# snap25b – Synaptosomal-associated protein 25-B in Danio rerio

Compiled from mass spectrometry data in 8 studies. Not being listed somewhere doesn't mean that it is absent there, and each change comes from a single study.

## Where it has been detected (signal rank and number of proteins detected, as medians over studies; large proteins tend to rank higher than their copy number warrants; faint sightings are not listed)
- retina — rank 85 of 1300 (1 study)
- brain — rank 69 of 800 (1 study)
- eye — rank 260 of 2700 (1 study)
- telencephalon — rank 170 of 700 (1 study)
- tectum and habenula — rank 300 of 720 (1 study)
- embryo — rank 1300 of 7700 (1 study)
- larva — rank 1000 of 3700 (2 studies, 820 to 1200)
- larval trunk — rank 2800 of 5700 (1 study)

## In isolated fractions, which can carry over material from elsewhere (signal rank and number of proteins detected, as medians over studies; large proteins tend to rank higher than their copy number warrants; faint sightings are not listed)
- retina photoreceptors, outer segments — rank 39 of 1000 (1 study)

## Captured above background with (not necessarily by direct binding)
- AHA-labeled (4 mM, 48 h) vs unlabeled control — BONCAT (DBCO-agarose click) pull-downs from whole zebrafish larvae — 3.4× (n=3)